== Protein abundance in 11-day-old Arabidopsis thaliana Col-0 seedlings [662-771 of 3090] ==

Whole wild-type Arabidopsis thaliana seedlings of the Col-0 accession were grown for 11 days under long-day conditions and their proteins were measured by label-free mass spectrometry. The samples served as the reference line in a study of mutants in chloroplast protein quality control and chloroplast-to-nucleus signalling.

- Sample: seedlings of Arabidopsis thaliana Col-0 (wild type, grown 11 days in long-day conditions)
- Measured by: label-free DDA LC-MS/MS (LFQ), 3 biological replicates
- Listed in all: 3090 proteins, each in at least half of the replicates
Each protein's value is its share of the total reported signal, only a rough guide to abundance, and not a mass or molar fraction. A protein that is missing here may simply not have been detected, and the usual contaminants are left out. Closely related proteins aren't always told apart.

{"rank": 662, "gene": "THRRS", "name": "Threonine--tRNA ligase, mitochondrial 1", "abundance (ppm)": 150}
{"rank": 663, "gene": "AT1G52510", "name": "alpha/beta-Hydrolases superfamily protein", "abundance (ppm)": 150}
{"rank": 664, "gene": "RPS6A", "name": "Small ribosomal subunit protein eS6z", "abundance (ppm)": 150}
{"rank": 665, "gene": "ALDH12A1", "name": "Delta-1-pyrroline-5-carboxylate dehydrogenase 12A1, mitochondrial", "abundance (ppm)": 150}
{"rank": 666, "gene": "JAL35", "name": "Jacalin-related lectin 35", "abundance (ppm)": 150}
{"rank": 667, "gene": "APXS", "name": "L-ascorbate peroxidase S, chloroplastic/mitochondrial", "abundance (ppm)": 150}
{"rank": 668, "gene": "TIC214", "name": "Protein TIC 214", "abundance (ppm)": 150}
{"rank": 669, "gene": "ACO2", "name": "Aconitate hydratase 2, mitochondrial", "abundance (ppm)": 150}
{"rank": 670, "gene": "RPL38A", "name": "Large ribosomal subunit protein eL38z/eL38y", "abundance (ppm)": 150}
{"rank": 671, "gene": "AT1G17100.1", "name": "SOUL heme-binding family protein", "abundance (ppm)": 150}
{"rank": 672, "gene": "RPL7AA", "name": "Large ribosomal subunit protein eL8z", "abundance (ppm)": 150}
{"rank": 673, "gene": "CRT2", "name": "Calreticulin-2", "abundance (ppm)": 150}
{"rank": 674, "gene": "ACO3", "name": "Aconitate hydratase 3, mitochondrial", "abundance (ppm)": 150}
{"rank": 675, "gene": "AT5G08540.1", "name": "unknown protein", "abundance (ppm)": 150}
{"rank": 676, "gene": "APA1", "name": "Aspartic proteinase A1", "abundance (ppm)": 150}
{"rank": 677, "gene": "FTSH11", "name": "ATP-dependent zinc metalloprotease FTSH 11, chloroplastic/mitochondrial", "abundance (ppm)": 140}
{"rank": 678, "gene": "AT1G01080", "name": "RNA-binding (RRM/RBD/RNP motifs) family protein", "abundance (ppm)": 140}
{"rank": 679, "gene": "BCCP1", "name": "Biotin carboxyl carrier protein of acetyl-CoA carboxylase 1, chloroplastic", "abundance (ppm)": 140}
{"rank": 680, "gene": "REC2", "name": "Protein REDUCED CHLOROPLAST COVERAGE 2", "abundance (ppm)": 140}
{"rank": 681, "gene": "PLAT1", "name": "PLAT domain-containing protein 1", "abundance (ppm)": 140}
{"rank": 682, "gene": "GRF4", "name": "14-3-3-like protein GF14 phi", "abundance (ppm)": 140}
{"rank": 683, "gene": "RPP3B", "name": "Large ribosomal subunit protein P3y", "abundance (ppm)": 140}
{"rank": 684, "gene": "At3g24170", "name": "Glutathione reductase, cytosolic", "abundance (ppm)": 140}
{"rank": 685, "gene": "At5g47190", "name": "Large ribosomal subunit protein bL19cy", "abundance (ppm)": 140}
{"rank": 686, "gene": "RAF1.2", "name": "Rubisco accumulation factor 1.2, chloroplastic", "abundance (ppm)": 140}
{"rank": 687, "gene": "At4g09670", "name": "Uncharacterized oxidoreductase At4g09670", "abundance (ppm)": 140}
{"rank": 688, "gene": "RPN12A", "name": "26S proteasome non-ATPase regulatory subunit 8 homolog A", "abundance (ppm)": 140}
{"rank": 689, "gene": "SYNC1", "name": "Asparagine--tRNA ligase, cytoplasmic 1", "abundance (ppm)": 140}
{"rank": 690, "gene": "ISPH", "name": "4-hydroxy-3-methylbut-2-enyl diphosphate reductase, chloroplastic", "abundance (ppm)": 140}
{"rank": 691, "gene": "LIL3.1", "name": "Light-harvesting complex-like protein 3 isotype 1, chloroplastic", "abundance (ppm)": 140}
{"rank": 692, "gene": "RPS6", "name": "Small ribosomal subunit protein bS6c", "abundance (ppm)": 140}
{"rank": 693, "gene": "PYRE-F", "name": "Uridine 5'-monophosphate synthase", "abundance (ppm)": 140}
{"rank": 694, "gene": "PAB2", "name": "Polyadenylate-binding protein 2", "abundance (ppm)": 140}
{"rank": 695, "gene": "HISN4", "name": "Imidazole glycerol phosphate synthase hisHF, chloroplastic", "abundance (ppm)": 140}
{"rank": 696, "gene": "At1g66430", "name": "Probable fructokinase-6, chloroplastic", "abundance (ppm)": 140}
{"rank": 697, "gene": "E1 ALPHA", "name": "Pyruvate dehydrogenase E1 component subunit alpha-1, mitochondrial", "abundance (ppm)": 140}
{"rank": 698, "gene": "TIF3C1", "name": "Eukaryotic translation initiation factor 3 subunit C", "abundance (ppm)": 140}
{"rank": 699, "gene": "PDIL1-4", "name": "Protein disulfide isomerase-like 1-4", "abundance (ppm)": 140}
{"rank": 700, "gene": "AT2G23670.1", "name": "homolog of Synechocystis YCF37", "abundance (ppm)": 140}
{"rank": 701, "gene": "CCT4", "name": "T-complex protein 1 subunit delta", "abundance (ppm)": 140}
{"rank": 702, "gene": "TIF3E1", "name": "Eukaryotic translation initiation factor 3 subunit E", "abundance (ppm)": 140}
{"rank": 703, "gene": "ALDH7B4", "name": "Aldehyde dehydrogenase family 7 member B4", "abundance (ppm)": 140}
{"rank": 704, "gene": "ATS1", "name": "Glycerol-3-phosphate acyltransferase, chloroplastic", "abundance (ppm)": 140}
{"rank": 705, "gene": "TIF3I1", "name": "Eukaryotic translation initiation factor 3 subunit I", "abundance (ppm)": 140}
{"rank": 706, "gene": "SBP2", "name": "Selenium-binding protein 2", "abundance (ppm)": 130}
{"rank": 707, "gene": "RPS16C", "name": "Small ribosomal subunit protein uS9x", "abundance (ppm)": 130}
{"rank": 708, "gene": "RPP0B/RPP0A", "name": "Large ribosomal subunit protein uL10y", "abundance (ppm)": 130}
{"rank": 709, "gene": "At1g70820", "name": "phosphoglucomutase, putative / glucose phosphomutase, putative", "abundance (ppm)": 130}
{"rank": 710, "gene": "PPDK", "name": "Pyruvate, phosphate dikinase 1, chloroplastic", "abundance (ppm)": 130}
{"rank": 711, "gene": "BGAL1", "name": "Beta-galactosidase 1", "abundance (ppm)": 130}
{"rank": 712, "gene": "AT5G13420.1", "name": "Aldolase-type TIM barrel family protein", "abundance (ppm)": 130}
{"rank": 713, "gene": "KAB1", "name": "Probable voltage-gated potassium channel subunit beta", "abundance (ppm)": 130}
{"rank": 714, "gene": "At5g47840", "name": "Adenylate kinase 2, chloroplastic", "abundance (ppm)": 130}
{"rank": 715, "gene": "GDPDL1", "name": "Glycerophosphodiester phosphodiesterase GDPDL1", "abundance (ppm)": 130}
{"rank": 716, "gene": "AER", "name": "NADPH-dependent oxidoreductase 2-alkenal reductase", "abundance (ppm)": 130}
{"rank": 717, "gene": "LACS4", "name": "Long chain acyl-CoA synthetase 4", "abundance (ppm)": 130}
{"rank": 718, "gene": "CGS1", "name": "Cystathionine gamma-synthase 1, chloroplastic", "abundance (ppm)": 130}
{"rank": 719, "gene": "MLP423", "name": "MLP-like protein 423", "abundance (ppm)": 130}
{"rank": 720, "gene": "PSRP5", "name": "Large ribosomal subunit protein cL37", "abundance (ppm)": 130}
{"rank": 721, "gene": "CLPR3", "name": "ATP-dependent Clp protease proteolytic subunit-related protein 3, chloroplastic", "abundance (ppm)": 130}
{"rank": 722, "gene": "RPL18C", "name": "Large ribosomal subunit protein eL18x", "abundance (ppm)": 130}
{"rank": 723, "gene": "PAP8", "name": "Probable plastid-lipid-associated protein 8, chloroplastic", "abundance (ppm)": 130}
{"rank": 724, "gene": "UP3", "name": "Stress-response A/B barrel domain-containing protein UP3", "abundance (ppm)": 130}
{"rank": 725, "gene": "RPS7A", "name": "Small ribosomal subunit protein eS7z", "abundance (ppm)": 130}
{"rank": 726, "gene": "MBD10", "name": "Methyl-CpG-binding domain-containing protein 10", "abundance (ppm)": 130}
{"rank": 727, "gene": "CLPT2", "name": "ATP-dependent Clp protease ATP-binding subunit CLPT2, chloroplastic", "abundance (ppm)": 130}
{"rank": 728, "gene": "RPN5A", "name": "26S proteasome non-ATPase regulatory subunit 12 homolog A", "abundance (ppm)": 130}
{"rank": 729, "gene": "SDR1", "name": "(+)-neomenthol dehydrogenase", "abundance (ppm)": 130}
{"rank": 730, "gene": "PAB8", "name": "Polyadenylate-binding protein 8", "abundance (ppm)": 130}
{"rank": 731, "gene": "GPX2", "name": "Probable glutathione peroxidase 2", "abundance (ppm)": 130}
{"rank": 732, "gene": "RPL37C/RPL37B/RPL37A", "name": "Large ribosomal subunit protein eL37x", "abundance (ppm)": 130}
{"rank": 733, "gene": "RPL7AB", "name": "Large ribosomal subunit protein eL8y", "abundance (ppm)": 130}
{"rank": 734, "gene": "RPS12A", "name": "Small ribosomal subunit protein eS12z", "abundance (ppm)": 130}
{"rank": 735, "gene": "FTSH1", "name": "ATP-dependent zinc metalloprotease FTSH 1, chloroplastic", "abundance (ppm)": 130}
{"rank": 736, "gene": "At4g22485", "name": "Bifunctional inhibitor/lipid-transfer protein/seed storage 2S albumin superfamily protein", "abundance (ppm)": 130}
{"rank": 737, "gene": "AT5G03880.1", "name": "Thioredoxin family protein", "abundance (ppm)": 130}
{"rank": 738, "gene": "At4g37300", "name": "maternal effect embryo arrest 59", "abundance (ppm)": 130}
{"rank": 739, "gene": "MLP43", "name": "MLP-like protein 43", "abundance (ppm)": 130}
{"rank": 740, "gene": "PBF1", "name": "Proteasome subunit beta type-1", "abundance (ppm)": 130}
{"rank": 741, "gene": "LPA3", "name": "Protein LPA3", "abundance (ppm)": 130}
{"rank": 742, "gene": "RPS12C", "name": "Small ribosomal subunit protein eS12y", "abundance (ppm)": 130}
{"rank": 743, "gene": "SQD1", "name": "UDP-sulfoquinovose synthase, chloroplastic", "abundance (ppm)": 130}
{"rank": 744, "gene": "AT1G74910.3", "name": "ADP-glucose pyrophosphorylase family protein", "abundance (ppm)": 130}
{"rank": 745, "gene": "GDPDL3", "name": "Glycerophosphodiester phosphodiesterase GDPDL3", "abundance (ppm)": 130}
{"rank": 746, "gene": "CLPR1", "name": "ATP-dependent Clp protease proteolytic subunit-related protein 1, chloroplastic", "abundance (ppm)": 130}
{"rank": 747, "gene": "GRXS16", "name": "Bifunctional monothiol glutaredoxin-S16, chloroplastic", "abundance (ppm)": 130}
{"rank": 748, "gene": "CSP2", "name": "Cold shock protein 2", "abundance (ppm)": 130}
{"rank": 749, "gene": "RPS4B/RPS4A", "name": "Small ribosomal subunit protein eS4y", "abundance (ppm)": 120}
{"rank": 750, "gene": "GAPC1", "name": "Glyceraldehyde-3-phosphate dehydrogenase GAPC1, cytosolic", "abundance (ppm)": 120}
{"rank": 751, "gene": "UGP1", "name": "UTP--glucose-1-phosphate uridylyltransferase 1", "abundance (ppm)": 120}
{"rank": 752, "gene": "At5g11420", "name": "BIIDXI-like protein At5g11420", "abundance (ppm)": 120}
{"rank": 753, "gene": "PGIC", "name": "Glucose-6-phosphate isomerase, cytosolic", "abundance (ppm)": 120}
{"rank": 754, "gene": "RPS24B", "name": "Small ribosomal subunit protein eS24y", "abundance (ppm)": 120}
{"rank": 755, "gene": "NTF2B", "name": "Nuclear transport factor 2B", "abundance (ppm)": 120}
{"rank": 756, "gene": "MSR4", "name": "Peptide methionine sulfoxide reductase A4, chloroplastic", "abundance (ppm)": 120}
{"rank": 757, "gene": "SOQ1", "name": "Protein SUPPRESSOR OF QUENCHING 1, chloroplastic", "abundance (ppm)": 120}
{"rank": 758, "gene": "At1g06690", "name": "Uncharacterized oxidoreductase At1g06690, chloroplastic", "abundance (ppm)": 120}
{"rank": 759, "gene": "At2g20360", "name": "NADH dehydrogenase [ubiquinone] 1 alpha subcomplex subunit 9, mitochondrial", "abundance (ppm)": 120}
{"rank": 760, "gene": "PAC1", "name": "Proteasome subunit alpha type-4-A", "abundance (ppm)": 120}
{"rank": 761, "gene": "AT1G18070", "name": "Translation elongation factor EF1A/initiation factor IF2gamma family protein", "abundance (ppm)": 120}
{"rank": 762, "gene": "RPL5A", "name": "Large ribosomal subunit protein uL18z", "abundance (ppm)": 120}
{"rank": 763, "gene": "RPT3", "name": "26S proteasome regulatory subunit 6B homolog", "abundance (ppm)": 120}
{"rank": 764, "gene": "NCL", "name": "Sodium/calcium exchanger NCL", "abundance (ppm)": 120}
{"rank": 765, "gene": "EIF(ISO)4G1", "name": "Eukaryotic translation initiation factor isoform 4G-1", "abundance (ppm)": 120}
{"rank": 766, "gene": "PAB4", "name": "Polyadenylate-binding protein 4", "abundance (ppm)": 120}
{"rank": 767, "gene": "CHLI2", "name": "Magnesium-chelatase subunit ChlI-2, chloroplastic", "abundance (ppm)": 120}
{"rank": 768, "gene": "At5g08530", "name": "NADH dehydrogenase [ubiquinone] flavoprotein 1, mitochondrial", "abundance (ppm)": 120}
{"rank": 769, "gene": "FAB2", "name": "Stearoyl-[acyl-carrier-protein] 9-desaturase 7, chloroplastic", "abundance (ppm)": 120}
{"rank": 770, "gene": "AT2G21250", "name": "NAD(P)-linked oxidoreductase superfamily protein", "abundance (ppm)": 120}
{"rank": 771, "gene": "PSAE2", "name": "Photosystem I reaction center subunit IV B, chloroplastic", "abundance (ppm)": 120}